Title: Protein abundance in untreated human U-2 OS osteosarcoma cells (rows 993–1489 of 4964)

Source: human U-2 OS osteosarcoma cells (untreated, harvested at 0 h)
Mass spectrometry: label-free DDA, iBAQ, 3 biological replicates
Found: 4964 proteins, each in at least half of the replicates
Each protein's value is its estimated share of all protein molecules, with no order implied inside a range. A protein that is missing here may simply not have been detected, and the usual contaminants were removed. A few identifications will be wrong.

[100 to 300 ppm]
symbol,protein_id,description
ABCE1,P61221,ATP-binding cassette sub-family E member 1
ABCF1,Q8NE71,ATP-binding cassette sub-family F member 1
ABHD10,Q9NUJ1,"Palmitoyl-protein thioesterase ABHD10, mitochondrial"
ABHD14B,Q96IU4,Putative protein-lysine deacylase ABHD14B
ACADM,P11310,"Medium-chain specific acyl-CoA dehydrogenase, mitochondrial"
ACOX1,Q15067,Peroxisomal acyl-coenzyme A oxidase 1
ADK,P55263,Adenosine kinase
ADPGK,Q9BRR6,ADP-dependent glucokinase
ALDH1B1,P30837,"Aldehyde dehydrogenase X, mitochondrial"
AP2M1,Q96CW1,AP-2 complex subunit mu
ARCN1,P48444,Coatomer subunit delta
ARPC5,O15511,Actin-related protein 2/3 complex subunit 5
ASPH,Q12797,Aspartyl/asparaginyl beta-hydroxylase
ATL3,Q6DD88,Atlastin-3
ATP1B1,P05026,Sodium/potassium-transporting ATPase subunit beta-1
ATP6V0D1,P61421,V-type proton ATPase subunit d 1
ATP6V1G1,O75348,V-type proton ATPase subunit G 1
B2M,P61769,Beta-2-microglobulin
BCLAF1,Q9NYF8,Bcl-2-associated transcription factor 1
BOLA2,Q9H3K6,BolA-like protein 2
BUD31,P41223,Protein BUD31 homolog
BYSL,Q13895,Bystin
BZW1,Q7L1Q6,eIF5-mimic protein 2
BZW2,Q9Y6E2,eIF5-mimic protein 1
C8orf82,Q6P1X6,UPF0598 protein C8orf82
CAD,P27708,Multifunctional protein CAD
CALD1,Q05682,Caldesmon
CD276,Q5ZPR3,CD276 antigen
CD63,P08962,CD63 antigen
CD70,P32970,CD70 antigen
CDKN2AIPNL,Q96HQ2,CDKN2AIP N-terminal-like protein
CHD4,Q14839,Chromodomain-helicase-DNA-binding protein 4
CHTOP,Q9Y3Y2,Chromatin target of PRMT1 protein
CIRBP,Q14011,Cold-inducible RNA-binding protein
CNDP2,Q96KP4,Cytosolic non-specific dipeptidase
CNP,P09543,"2',3'-cyclic-nucleotide 3'-phosphodiesterase"
COPB1,P53618,Coatomer subunit beta
COPG1,Q9Y678,Coatomer subunit gamma-1
COPS6,Q7L5N1,COP9 signalosome complex subunit 6
CORO1B,Q9BR76,Coronin-1B
COTL1,Q14019,Coactosin-like protein
COX17,Q14061,Cytochrome c oxidase copper chaperone
COX7A2,P14406,"Cytochrome c oxidase subunit 7A2, mitochondrial"
CPNE3,O75131,Copine-3
CPSF7,Q8N684,Cleavage and polyadenylation specificity factor subunit 7
CRKL,P46109,Crk-like protein
CSNK2A2,P19784,Casein kinase II subunit alpha'
CSTF1,Q05048,Cleavage stimulation factor subunit 1
CTNND1,O60716,Catenin delta-1
DAP3,P51398,Small ribosomal subunit protein mS29
DAZAP1,Q96EP5,DAZ-associated protein 1
DDRGK1,Q96HY6,DDRGK domain-containing protein 1
DDX39A,O00148,ATP-dependent RNA helicase DDX39A
DDX6,P26196,Probable ATP-dependent RNA helicase DDX6
DERL1,Q9BUN8,Derlin-1
DLAT,P10515,"Dihydrolipoyllysine-residue acetyltransferase component of pyruvate dehydrogenase complex, mitochondrial"
DLST,P36957,"Dihydrolipoyllysine-residue succinyltransferase component of 2-oxoglutarate dehydrogenase complex, mitochondrial"
DNAJB1,P25685,DnaJ homolog subfamily B member 1
DNPEP,Q9ULA0,Aspartyl aminopeptidase
DPM1,O60762,Dolichol-phosphate mannosyltransferase subunit 1
DPYSL3,Q14195,Dihydropyrimidinase-related protein 3
DRG1,Q9Y295,Developmentally-regulated GTP-binding protein 1
DSTN,P60981,Destrin
ECH1,Q13011,"Delta(3,5)-Delta(2,4)-dienoyl-CoA isomerase, mitochondrial"
EHD1,Q9H4M9,EH domain-containing protein 1
EIF2B1,Q14232,Translation initiation factor eIF2B subunit alpha
EIF2B2,P49770,Translation initiation factor eIF2B subunit beta
EIF3G,O75821,Eukaryotic translation initiation factor 3 subunit G
EIF5B,O60841,Eukaryotic translation initiation factor 5B
ESD,P10768,S-formylglutathione hydrolase
ETF1,P62495,Eukaryotic peptide chain release factor subunit 1
ETHE1,O95571,"Persulfide dioxygenase ETHE1, mitochondrial"
EXOSC3,Q9NQT5,Exosome complex component RRP40
EXOSC4,Q9NPD3,Exosome complex component RRP41
EXOSC5,Q9NQT4,Exosome complex component RRP46
FAHD2A,Q96GK7,"Oxaloacetate tautomerase FAHD2A, mitochondrial"
FAM136A,Q96C01,Protein FAM136A
FKBP2,P26885,Peptidyl-prolyl cis-trans isomerase FKBP2
FUBP3,Q96I24,Far upstream element-binding protein 3
GALNT2,Q10471,Polypeptide N-acetylgalactosaminyltransferase 2
GBA1,P04062,Lysosomal acid glucosylceramidase
GET3,O43681,ATPase GET3
GFUS,Q13630,GDP-L-fucose synthase
GNL3,Q9BVP2,Guanine nucleotide-binding protein-like 3
GNPNAT1,Q96EK6,Glucosamine 6-phosphate N-acetyltransferase
GNS,P15586,N-acetylglucosamine-6-sulfatase
GSN,P06396,Gelsolin
GSPT1,P15170,Eukaryotic peptide chain release factor GTP-binding subunit ERF3A
GSTZ1,O43708,Maleylacetoacetate isomerase
HDAC1,Q13547,Histone deacetylase 1
HEBP1,Q9NRV9,Heme-binding protein 1
HIGD2A,Q9BW72,"HIG1 domain family member 2A, mitochondrial"
HMOX1,P09601,Heme oxygenase 1
HP1BP3,Q5SSJ5,Heterochromatin protein 1-binding protein 3
HPRT1,P00492,Hypoxanthine-guanine phosphoribosyltransferase
IARS2,Q9NSE4,"Isoleucine--tRNA ligase, mitochondrial"
IFI16,Q16666,Gamma-interferon-inducible protein 16
IMP3,Q9NV31,U3 small nucleolar ribonucleoprotein protein IMP3
IPO9,Q96P70,Importin-9
LARS1,Q9P2J5,"Leucine--tRNA ligase, cytoplasmic"
LGALS3BP,Q08380,Galectin-3-binding protein
LIN7C,Q9NUP9,Protein lin-7 homolog C
LLPH,Q9BRT6,Protein LLP homolog
LSM4,Q9Y4Z0,U6 snRNA-associated Sm-like protein LSm4
LTA4H,P09960,Leukotriene A-4 hydrolase
M6PR,P20645,Cation-dependent mannose-6-phosphate receptor
MACROH2A2,Q9P0M6,Core histone macro-H2A.2
MARS1,P56192,"Methionine--tRNA ligase, cytoplasmic"
MBOAT7,Q96N66,Membrane-bound acylglycerophosphatidylinositol O-acyltransferase MBOAT7
ME2,P23368,"NAD-dependent malic enzyme, mitochondrial"
METAP1,P53582,Methionine aminopeptidase 1
MICOS13,Q5XKP0,MICOS complex subunit MIC13
MOGS,Q13724,Mannosyl-oligosaccharide glucosidase
MPST,P25325,3-mercaptopyruvate sulfurtransferase
MRPS18B,Q9Y676,Small ribosomal subunit protein mS40
MRPS25,P82663,Small ribosomal subunit protein mS25
MRPS7,Q9Y2R9,Small ribosomal subunit protein uS7m
MSH2,P43246,DNA mismatch repair protein Msh2
MTPN,P58546,Myotrophin
MTREX,P42285,Exosome RNA helicase MTR4
NAA50,Q9GZZ1,N-alpha-acetyltransferase 50
NCBP1,Q09161,Nuclear cap-binding protein subunit 1
NCLN,Q969V3,BOS complex subunit NCLN
NDRG1,Q92597,Protein NDRG1
NDUFA11,Q86Y39,NADH dehydrogenase [ubiquinone] 1 alpha subcomplex subunit 11
NDUFA4,O00483,Cytochrome c oxidase subunit NDUFA4
NDUFA6,P56556,NADH dehydrogenase [ubiquinone] 1 alpha subcomplex subunit 6
NDUFB9,Q9Y6M9,NADH dehydrogenase [ubiquinone] 1 beta subcomplex subunit 9
NDUFS1,P28331,"NADH-ubiquinone oxidoreductase 75 kDa subunit, mitochondrial"
NDUFS3,O75489,"NADH dehydrogenase [ubiquinone] iron-sulfur protein 3, mitochondrial"
NDUFS5,O43920,NADH dehydrogenase [ubiquinone] iron-sulfur protein 5
NDUFS6,O75380,"NADH dehydrogenase [ubiquinone] iron-sulfur protein 6, mitochondrial"
NDUFV1,P49821,"NADH dehydrogenase [ubiquinone] flavoprotein 1, mitochondrial"
NENF,Q9UMX5,Neudesin
NMT1,P30419,Glycylpeptide N-tetradecanoyltransferase 1
NOP16,Q9Y3C1,Nucleolar protein 16
NOP2,P46087,28S rRNA (cytosine(4447)-C(5))-methyltransferase
NPTN,Q9Y639,Neuroplastin
NRAS,P01111,GTPase NRas
NUP93,Q8N1F7,Nuclear pore complex protein Nup93
OXCT1,P55809,"Succinyl-CoA:3-ketoacid coenzyme A transferase 1, mitochondrial"
P3H1,Q32P28,Prolyl 3-hydroxylase 1
P4HA1,P13674,Prolyl 4-hydroxylase subunit alpha-1
P4HA2,O15460,Prolyl 4-hydroxylase subunit alpha-2
PAFAH1B2,P68402,Platelet-activating factor acetylhydrolase IB subunit alpha2
PDAP1,Q13442,28 kDa heat- and acid-stable phosphoprotein
PELP1,Q8IZL8,"Proline-, glutamic acid- and leucine-rich protein 1"
PFDN2,Q9UHV9,Prefoldin subunit 2
PFKL,P17858,"ATP-dependent 6-phosphofructokinase, liver type"
PFN2,P35080,Profilin-2
PITPNB,P48739,Phosphatidylinositol transfer protein beta isoform
PNPT1,Q8TCS8,"Polyribonucleotide nucleotidyltransferase 1, mitochondrial"
POFUT1,Q9H488,GDP-fucose protein O-fucosyltransferase 1
PPIH,O43447,Peptidyl-prolyl cis-trans isomerase H
PPP1R14B,Q96C90,Protein phosphatase 1 regulatory subunit 14B
PRKRA,O75569,Interferon-inducible double-stranded RNA-dependent protein kinase activator A
PRPF31,Q8WWY3,U4/U6 small nuclear ribonucleoprotein Prp31
PSIP1,O75475,PC4 and SFRS1-interacting protein
PSMD8,P48556,26S proteasome non-ATPase regulatory subunit 8
PSMD9,O00233,26S proteasome non-ATPase regulatory subunit 9
PSPC1,Q8WXF1,Paraspeckle component 1
PYCR2,Q96C36,Pyrroline-5-carboxylate reductase 2
RAB18,Q9NP72,Ras-related protein Rab-18
RAB34,Q9BZG1,Ras-related protein Rab-34
RAE1,P78406,mRNA export factor RAE1
RAVER1,Q8IY67,Ribonucleoprotein PTB-binding 1
RBX1,P62877,E3 ubiquitin-protein ligase RBX1
RER1,O15258,Protein RER1
RFC2,P35250,Replication factor C subunit 2
RFC3,P40938,Replication factor C subunit 3
RFC5,P40937,Replication factor C subunit 5
RPA1,P27694,Replication protein A 70 kDa DNA-binding subunit
RPF2,Q9H7B2,Ribosome production factor 2 homolog
RPL7L1,Q6DKI1,Ribosomal protein uL30-like
RPP30,P78346,Ribonuclease P protein subunit p30
RPRD1B,Q9NQG5,Regulation of nuclear pre-mRNA domain-containing protein 1B
RRBP1,Q9P2E9,Ribosome-binding protein 1
RRM2,P31350,Ribonucleoside-diphosphate reductase subunit M2
RRP12,Q5JTH9,RRP12-like protein
RRP1B,Q14684,Ribosomal RNA processing protein 1 homolog B
RRP9,O43818,U3 small nucleolar RNA-interacting protein 2
SARNP,P82979,SAP domain-containing ribonucleoprotein
SARS1,P49591,"Serine--tRNA ligase, cytoplasmic"
SDC4,P31431,Syndecan-4
SEC24C,P53992,Protein transport protein Sec24C
SEPHS1,P49903,"Selenide, water dikinase 1"
SEPTIN9,Q9UHD8,Septin-9
SF3B4,Q15427,Splicing factor 3B subunit 4
SH3BGRL,O75368,Adapter SH3BGRL
SLC2A1,P11166,"Solute carrier family 2, facilitated glucose transporter member 1"
SMARCB1,Q12824,SWI/SNF-related matrix-associated actin-dependent regulator of chromatin subfamily B member 1
SNAP23,O00161,Synaptosomal-associated protein 23
SNX8,Q9Y5X2,Sorting nexin-8
SPCS3,P61009,Signal peptidase complex subunit 3
SRI,P30626,Sorcin
SRP72,O76094,Signal recognition particle subunit SRP72
SRRT,Q9BXP5,Serrate RNA effector molecule homolog
SRSF5,Q13243,Serine/arginine-rich splicing factor 5
STAT1,P42224,Signal transducer and activator of transcription 1-alpha/beta
STT3A,P46977,Dolichyl-diphosphooligosaccharide--protein glycosyltransferase subunit STT3A
STUB1,Q9UNE7,E3 ubiquitin-protein ligase CHIP
SUCLG1,P53597,"Succinate--CoA ligase [ADP/GDP-forming] subunit alpha, mitochondrial"
SUCLG2,Q96I99,"Succinate--CoA ligase [GDP-forming] subunit beta, mitochondrial"
TBL3,Q12788,Transducin beta-like protein 3
TBRG4,Q969Z0,FAST kinase domain-containing protein 4
TICAM2/TMED7,Q86XR7,TIR domain-containing adapter molecule 2
TIMM23,O14925,Mitochondrial import inner membrane translocase subunit Tim23
TIMM50,Q3ZCQ8,Mitochondrial import inner membrane translocase subunit TIM50
TK1,P04183,"Thymidine kinase, cytosolic"
TMEM33,P57088,Transmembrane protein 33
TMOD3,Q9NYL9,Tropomodulin-3
TNPO1,Q92973,Transportin-1
TP53I3,Q53FA7,Quinone oxidoreductase PIG3
TPD52L2,O43399,Tumor protein D54
TRA2A,Q13595,Transformer-2 protein homolog alpha
TRAP1,Q12931,"Heat shock protein 75 kDa, mitochondrial"
TRMT10C,Q7L0Y3,tRNA methyltransferase 10 homolog C
TWF1,Q12792,Twinfilin-1
TWF2,Q6IBS0,Twinfilin-2
TXLNA,P40222,Alpha-taxilin
TXNRD1,Q16881,"Thioredoxin reductase 1, cytoplasmic"
UBAP2L,Q14157,Ubiquitin-associated protein 2-like
UGGT1,Q9NYU2,UDP-glucose:glycoprotein glucosyltransferase 1
UMPS,P11172,Uridine 5'-monophosphate synthase
UQCRQ,O14949,Cytochrome b-c1 complex subunit 8
UROD,P06132,Uroporphyrinogen decarboxylase
USP14,P54578,Ubiquitin carboxyl-terminal hydrolase 14
UTP18,Q9Y5J1,U3 small nucleolar RNA-associated protein 18 homolog
VBP1,P61758,Prefoldin subunit 3
VTA1,Q9NP79,Vacuolar protein sorting-associated protein VTA1 homolog
WDR18,Q9BV38,WD repeat-containing protein 18
WDR36,Q8NI36,WD repeat-containing protein 36
WDR43,Q15061,WD repeat-containing protein 43
WDR77,Q9BQA1,Methylosome protein WDR77
WDR82,Q6UXN9,WD repeat-containing protein 82
XRN2,Q9H0D6,5'-3' exoribonuclease 2
YARS2,Q9Y2Z4,"Tyrosine--tRNA ligase, mitochondrial"
YKT6,O15498,Synaptobrevin homolog YKT6
ZFPL1,O95159,Zinc finger protein-like 1
ZFR,Q96KR1,Zinc finger RNA-binding protein
ZNF207,O43670,BUB3-interacting and GLEBS motif-containing protein ZNF207

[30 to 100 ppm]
gene,protein_id,name
ABRACL,Q9P1F3,Costars family protein ABRACL
ACAD9,Q9H845,"Complex I assembly factor ACAD9, mitochondrial"
ACOT13,Q9NPJ3,Acyl-coenzyme A thioesterase 13
ACOT7,O00154,Cytosolic acyl coenzyme A thioester hydrolase
ACP1,P24666,Low molecular weight phosphotyrosine protein phosphatase
ADAR,P55265,Double-stranded RNA-specific adenosine deaminase
ADRM1,Q16186,Proteasomal ubiquitin receptor ADRM1
AGK,Q53H12,"Acylglycerol kinase, mitochondrial"
AIFM1,O95831,"Apoptosis-inducing factor 1, mitochondrial"
ALDOC,P09972,Fructose-bisphosphate aldolase C
ANLN,Q9NQW6,Anillin
ANXA11,P50995,Annexin A11
AP1B1,Q10567,AP-1 complex subunit beta-1
AP1M1,Q9BXS5,AP-1 complex subunit mu-1
AP2A1,O95782,AP-2 complex subunit alpha-1
AP2S1,P53680,AP-2 complex subunit sigma
APOBEC3G,Q9HC16,DNA dC->dU-editing enzyme APOBEC-3G
ARHGAP1,Q07960,Rho GTPase-activating protein 1
ARL1,P40616,ADP-ribosylation factor-like protein 1
ARL3,P36405,ADP-ribosylation factor-like protein 3
ARPC5L,Q9BPX5,Actin-related protein 2/3 complex subunit 5-like protein
ATAD2,Q6PL18,ATPase family AAA domain-containing protein 2
ATP6V1E1,P36543,V-type proton ATPase subunit E 1
BCCIP,Q9P287,BRCA2 and CDKN1A-interacting protein
BLOC1S2,Q6QNY1,Biogenesis of lysosome-related organelles complex 1 subunit 2
BMS1,Q14692,Ribosome biogenesis protein BMS1 homolog
CAND1,Q86VP6,Cullin-associated NEDD8-dissociated protein 1
CCDC86,Q9H6F5,Coiled-coil domain-containing protein 86
CD151,P48509,CD151 antigen
CDC42SE2,Q9NRR3,CDC42 small effector protein 2
CDH2,P19022,Cadherin-2
CDK2,P24941,Cyclin-dependent kinase 2
CEBPZ,Q03701,CCAAT/enhancer-binding protein zeta
CETN2,P41208,Centrin-2
CFL2,Q9Y281,Cofilin-2
CHMP5,Q9NZZ3,Charged multivesicular body protein 5
CLPTM1,O96005,Putative lipid scramblase CLPTM1
COPB2,P35606,Coatomer subunit beta'
COPS4,Q9BT78,COP9 signalosome complex subunit 4
COPS8,Q99627,COP9 signalosome complex subunit 8
CPA4,Q9UI42,Carboxypeptidase A4
CRTAP,O75718,Cartilage-associated protein
CSDE1,O75534,Cold shock domain-containing protein E1
CTBP2,P56545,C-terminal-binding protein 2
CTSZ,Q9UBR2,Cathepsin Z
CUL4A,Q13619,Cullin-4A
DBNL,Q9UJU6,Drebrin-like protein
DDB2,Q92466,DNA damage-binding protein 2
DDT/DDTL,P30046,D-dopachrome decarboxylase
DDX27,Q96GQ7,Probable ATP-dependent RNA helicase DDX27
DDX56,Q9NY93,Probable ATP-dependent RNA helicase DDX56
DECR1,Q16698,"2,4-dienoyl-CoA reductase [(3E)-enoyl-CoA-producing], mitochondrial"
DHCR7,Q9UBM7,7-dehydrocholesterol reductase
DNAJA2,O60884,DnaJ homolog subfamily A member 2
DNAJC9,Q8WXX5,DnaJ homolog subfamily C member 9
DNM1L,O00429,Dynamin-1-like protein
DPM3,Q9P2X0,Dolichol-phosphate mannosyltransferase subunit 3
DR1,Q01658,Protein Dr1
DYNC1H1,Q14204,Cytoplasmic dynein 1 heavy chain 1
DYNLRB1,Q9NP97,Dynein light chain roadblock-type 1
DYNLT3,P51808,Dynein light chain Tctex-type 3
EIF1AX/EIF1AY,P47813,"Eukaryotic translation initiation factor 1A, X-chromosomal"
EIF2A,Q9BY44,Eukaryotic translation initiation factor 2A
EIF2AK2,P19525,"Interferon-induced, double-stranded RNA-activated protein kinase"
EIF2B4,Q9UI10,Translation initiation factor eIF2B subunit delta
EIF4A2,Q14240,Eukaryotic initiation factor 4A-II
EIF4B,P23588,Eukaryotic translation initiation factor 4B
EIF4G2,P78344,Eukaryotic translation initiation factor 4 gamma 2
ELOVL1,Q9BW60,Very long chain fatty acid elongase 1
ELOVL5,Q9NYP7,Very long chain fatty acid elongase 5
EPB41L2,O43491,Band 4.1-like protein 2
EPHA2,P29317,Ephrin type-A receptor 2
ERGIC1,Q969X5,Endoplasmic reticulum-Golgi intermediate compartment protein 1
EXOSC1,Q9Y3B2,Exosome complex component CSL4
EXOSC2,Q13868,Exosome complex component RRP4
EXOSC6,Q5RKV6,Exosome complex component MTR3
EZHIP,Q86X51,EZH inhibitory protein
FADS2,O95864,Acyl-CoA 6-desaturase
FAM50A,Q14320,Protein FAM50A
FHL1,Q13642,Four and a half LIM domains protein 1
FOXK1,P85037,Forkhead box protein K1
GAA,P10253,Lysosomal alpha-glucosidase
GAR1,Q9NY12,H/ACA ribonucleoprotein complex subunit 1
GNPDA1,P46926,Glucosamine-6-phosphate deaminase 1
GORASP2,Q9H8Y8,Golgi reassembly-stacking protein 2
GPD2,P43304,"Glycerol-3-phosphate dehydrogenase, mitochondrial"
GPNMB,Q14956,Transmembrane glycoprotein NMB
GPX1,P07203,Glutathione peroxidase 1
GPX8,Q8TED1,Probable glutathione peroxidase 8
GSR,P00390,"Glutathione reductase, mitochondrial"
HCFC1,P51610,Host cell factor 1
HDLBP,Q00341,Vigilin
HEXA,P06865,Beta-hexosaminidase subunit alpha
HMGB3,O15347,High mobility group protein B3
HNRNPUL2,Q1KMD3,Heterogeneous nuclear ribonucleoprotein U-like protein 2
HSBP1,O75506,Heat shock factor-binding protein 1
HSD17B11,Q8NBQ5,Estradiol 17-beta-dehydrogenase 11
IDH1,O75874,Isocitrate dehydrogenase [NADP] cytoplasmic
IDH2,P48735,"Isocitrate dehydrogenase [NADP], mitochondrial"
IFT25,Q9Y547,Intraflagellar transport protein 25 homolog
IKBIP,Q70UQ0,Inhibitor of nuclear factor kappa-B kinase-interacting protein
ILVBL,A1L0T0,2-hydroxyacyl-CoA lyase 2
IRF2BP2,Q7Z5L9,Interferon regulatory factor 2-binding protein 2
KGD4,P82909,Alpha-ketoglutarate dehydrogenase component 4
KPNA6,O60684,Importin subunit alpha-7
LAMP2,P13473,Lysosome-associated membrane glycoprotein 2
LBR,Q14739,Delta(14)-sterol reductase LBR
LIMA1,Q9UHB6,LIM domain and actin-binding protein 1
LUC7L3,O95232,Luc7-like protein 3
LYAR,Q9NX58,Cell growth-regulating nucleolar protein
MAP2K1,Q02750,Dual specificity mitogen-activated protein kinase kinase 1
MAVS,Q7Z434,Mitochondrial antiviral-signaling protein
MBD3,O95983,Methyl-CpG-binding domain protein 3
MEMO1,Q9Y316,Protein MEMO1
MLF2,Q15773,Myeloid leukemia factor 2
MMGT1,Q8N4V1,ER membrane protein complex subunit 5
MPDU1,O75352,Mannose-P-dolichol utilization defect 1 protein
MRPL1,Q9BYD6,Large ribosomal subunit protein uL1m
MRPL10,Q7Z7H8,Large ribosomal subunit protein uL10m
MRPL14,Q6P1L8,Large ribosomal subunit protein uL14m
MRPL53,Q96EL3,Large ribosomal subunit protein mL53
MRPL54,Q6P161,Large ribosomal subunit protein mL54
MRPS22,P82650,Small ribosomal subunit protein mS22
MRPS23,Q9Y3D9,Small ribosomal subunit protein mS23
MRPS34,P82930,Small ribosomal subunit protein mS34
MSH6,P52701,DNA mismatch repair protein Msh6
MSI2,Q96DH6,RNA-binding protein Musashi homolog 2
MTFMT,Q96DP5,"Methionyl-tRNA formyltransferase, mitochondrial"
MTHFD1L,Q6UB35,"Monofunctional C1-tetrahydrofolate synthase, mitochondrial"
MYADM,Q96S97,Myeloid-associated differentiation marker
MYCBP,Q99417,c-Myc-binding protein
MYL1/MYL3,P05976,"Myosin light chain 1/3, skeletal muscle isoform"
NAMPT,P43490,Nicotinamide phosphoribosyltransferase
NANS,Q9NR45,N-acetylneuraminate-9-phosphate synthase
NAP1L4,Q99733,Nucleosome assembly protein 1-like 4
NAPA,P54920,Alpha-soluble NSF attachment protein
NDUFA10,O95299,"NADH dehydrogenase [ubiquinone] 1 alpha subcomplex subunit 10, mitochondrial"
NDUFA12,Q9UI09,NADH dehydrogenase [ubiquinone] 1 alpha subcomplex subunit 12
NDUFA13,Q9P0J0,NADH dehydrogenase [ubiquinone] 1 alpha subcomplex subunit 13
NDUFAF2,Q8N183,NADH dehydrogenase [ubiquinone] 1 alpha subcomplex assembly factor 2
NDUFB11,Q9NX14,"NADH dehydrogenase [ubiquinone] 1 beta subcomplex subunit 11, mitochondrial"
NDUFS2,O75306,"NADH dehydrogenase [ubiquinone] iron-sulfur protein 2, mitochondrial"
NFU1,Q9UMS0,"NFU1 iron-sulfur cluster scaffold homolog, mitochondrial"
NOC2L,Q9Y3T9,Nucleolar complex protein 2 homolog
NOC3L,Q8WTT2,Nucleolar complex protein 3 homolog
NOC4L,Q9BVI4,Nucleolar complex protein 4 homolog
NOL11,Q9H8H0,Nucleolar protein 11
NOMO2/NOMO3,Q5JPE7,BOS complex subunit NOMO2
NSFL1C,Q9UNZ2,NSFL1 cofactor p47
NSUN2,Q08J23,RNA cytosine C(5)-methyltransferase NSUN2
NUP37,Q8NFH4,Nucleoporin Nup37
NUP43,Q8NFH3,Nucleoporin Nup43
NUP50,Q9UKX7,Nuclear pore complex protein Nup50
OCIAD1,Q9NX40,OCIA domain-containing protein 1
OGDH,Q02218,2-oxoglutarate dehydrogenase complex component E1
PCK2,Q16822,"Phosphoenolpyruvate carboxykinase [GTP], mitochondrial"
PDCD6IP,Q8WUM4,Programmed cell death 6-interacting protein
PEPD,P12955,Xaa-Pro dipeptidase
PIN4,Q9Y237,Peptidyl-prolyl cis-trans isomerase NIMA-interacting 4
PLOD2,O00469,"Procollagen-lysine,2-oxoglutarate 5-dioxygenase 2"
PLS3,P13797,Plastin-3
PMPCA,Q10713,Mitochondrial-processing peptidase subunit alpha
PNN,Q9H307,Pinin
PNO1,Q9NRX1,RNA-binding protein PNO1
POLR1G,O15446,DNA-directed RNA polymerase I subunit RPA34
POLR2C,P19387,DNA-directed RNA polymerase II subunit RPB3
POLR2D,O15514,DNA-directed RNA polymerase II subunit RPB4
POLR2E,P19388,"DNA-directed RNA polymerases I, II, and III subunit RPABC1"
POLR2G,P62487,DNA-directed RNA polymerase II subunit RPB7
PPP1CC,P36873,Serine/threonine-protein phosphatase PP1-gamma catalytic subunit
PPP1R2/PPP1R2B,P41236,Protein phosphatase inhibitor 2
PRAF2,O60831,PRA1 family protein 2
PRCP,P42785,Lysosomal Pro-X carboxypeptidase
PREB,Q9HCU5,Guanine nucleotide-exchange factor SEC12
PRKAR2A,P13861,cAMP-dependent protein kinase type II-alpha regulatory subunit
PRMT5,O14744,Protein arginine N-methyltransferase 5
PRPF4,O43172,U4/U6 small nuclear ribonucleoprotein Prp4
PRPS1,P60891,Ribose-phosphate pyrophosphokinase 1
PTGES2,Q9H7Z7,Prostaglandin E synthase 2
PTPN1,P18031,Tyrosine-protein phosphatase non-receptor type 1
PURB,Q96QR8,Transcriptional regulator protein Pur-beta
PWP2,Q15269,Periodic tryptophan protein 2 homolog
RAB21,Q9UL25,Ras-related protein Rab-21
RAD21,O60216,Double-strand-break repair protein rad21 homolog
RALB,P11234,Ras-related protein Ral-B
RBFOX2,O43251,RNA binding protein fox-1 homolog 2
RBP1,P09455,Retinol-binding protein 1
REXO2,Q9Y3B8,"Oligoribonuclease, mitochondrial"
RFC4,P35249,Replication factor C subunit 4
RHOC,P08134,Rho-related GTP-binding protein RhoC
RHOG,P84095,Rho-related GTP-binding protein RhoG
RHOT2,Q8IXI1,Mitochondrial Rho GTPase 2
RNF2,Q99496,E3 ubiquitin-protein ligase RING2
RRS1,Q15050,Ribosome biogenesis regulatory protein homolog
SAFB,Q15424,Scaffold attachment factor B1
SAMM50,Q9Y512,Sorting and assembly machinery component 50 homolog
SAP18,O00422,Histone deacetylase complex subunit SAP18
SART1,O43290,U4/U6.U5 tri-snRNP-associated protein 1
SCCPDH,Q8NBX0,Saccharopine dehydrogenase-like oxidoreductase
SDC1,P18827,Syndecan-1
SDF2L1,Q9HCN8,Stromal cell-derived factor 2-like protein 1
SDF4,Q9BRK5,45 kDa calcium-binding protein
SDHB,P21912,"Succinate dehydrogenase [ubiquinone] iron-sulfur subunit, mitochondrial"
SEC31A,O94979,Protein transport protein Sec31A
SEH1L,Q96EE3,Nucleoporin SEH1
SIGMAR1,Q99720,Sigma non-opioid intracellular receptor 1
SLC29A1,Q99808,Equilibrative nucleoside transporter 1
SLC35A4,L0R6Q1,SLC35A4 upstream open reading frame protein
SMARCA5,O60264,SWI/SNF-related matrix-associated actin-dependent regulator of chromatin subfamily A member 5
SMARCC2,Q8TAQ2,SWI/SNF complex subunit SMARCC2
SMN1,Q16637,Survival motor neuron protein
SMNDC1,O75940,Survival of motor neuron-related-splicing factor 30
SNW1,Q13573,SNW domain-containing protein 1
SNX3,O60493,Sorting nexin-3
SRP19,P09132,Signal recognition particle 19 kDa protein
SRP68,Q9UHB9,Signal recognition particle subunit SRP68
STAU1,O95793,Double-stranded RNA-binding protein Staufen homolog 1
STX7,O15400,Syntaxin-7
SUGT1,Q9Y2Z0,Protein SGT1 homolog
SUMF2,Q8NBJ7,Inactive C-alpha-formylglycine-generating enzyme 2
SUPT16H,Q9Y5B9,FACT complex subunit SPT16
SYNGR2,O43760,Synaptogyrin-2
SYPL1,Q16563,Synaptophysin-like protein 1
TACO1,Q9BSH4,Translational activator of cytochrome c oxidase 1
TBCA,O75347,Tubulin-specific chaperone A
TIAL1,Q01085,Nucleolysin TIAR
TM9SF3,Q9HD45,Transmembrane 9 superfamily member 3
TMCO1,Q9UM00,Calcium load-activated calcium channel
TMEM14C,Q9P0S9,Transmembrane protein 14C
TMEM205,Q6UW68,Transmembrane protein 205
TMEM214,Q6NUQ4,Transmembrane protein 214
TOMM20,Q15388,Mitochondrial import receptor subunit TOM20 homolog
TOMM34,Q15785,Mitochondrial import receptor subunit TOM34
TPD52,P55327,Tumor protein D52
TPP1,O14773,Tripeptidyl-peptidase 1
TSFM,P43897,"Elongation factor Ts, mitochondrial"
TST,Q16762,Thiosulfate sulfurtransferase
TUBA1C,Q9BQE3,Tubulin alpha-1C chain
TUBA3D/TUBA3C/TUBA3E,P0DPH8,Tubulin alpha-3D chain
TXN2,Q99757,"Thioredoxin, mitochondrial"
TXNDC17,Q9BRA2,Thioredoxin domain-containing protein 17
UBE2G2,P60604,Ubiquitin-conjugating enzyme E2 G2
UBE2K,P61086,Ubiquitin-conjugating enzyme E2 K
UBE2V1,Q13404,Ubiquitin-conjugating enzyme E2 variant 1
UBXN1,Q04323,UBX domain-containing protein 1
UCHL3,P15374,Ubiquitin carboxyl-terminal hydrolase isozyme L3
UFD1,Q92890,Ubiquitin recognition factor in ER-associated degradation protein 1
UFM1,P61960,Ubiquitin-fold modifier 1
UQCC2,Q9BRT2,Ubiquinol-cytochrome c reductase complex assembly factor 2
USO1,O60763,General vesicular transport factor p115
UTP3,Q9NQZ2,Something about silencing protein 10
UTP4,Q969X6,U3 small nucleolar RNA-associated protein 4 homolog
VKORC1,Q9BQB6,Vitamin K epoxide reductase complex subunit 1
VPS25,Q9BRG1,Vacuolar protein-sorting-associated protein 25
WDR3,Q9UNX4,WD repeat-containing protein 3
YES1,P07947,Tyrosine-protein kinase Yes